Title: gdi2 Rab GDP dissociation inhibitor in Xenopus tropicalis [Q6DK67]

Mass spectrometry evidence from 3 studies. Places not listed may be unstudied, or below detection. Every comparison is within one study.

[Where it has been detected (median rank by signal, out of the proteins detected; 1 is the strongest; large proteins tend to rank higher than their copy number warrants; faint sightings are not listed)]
* embryo; rank 87 of 1900 (1 study)
* toe tip; rank 240 of 2300 (1 study)
* back skin; rank 250 of 2100 (1 study)
* toe tip with claw; rank 360 of 2100 (1 study)

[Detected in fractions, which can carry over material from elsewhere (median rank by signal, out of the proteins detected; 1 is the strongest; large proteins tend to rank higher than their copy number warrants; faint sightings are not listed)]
* skin, stratum corneum; rank 140 of 1200 (1 study)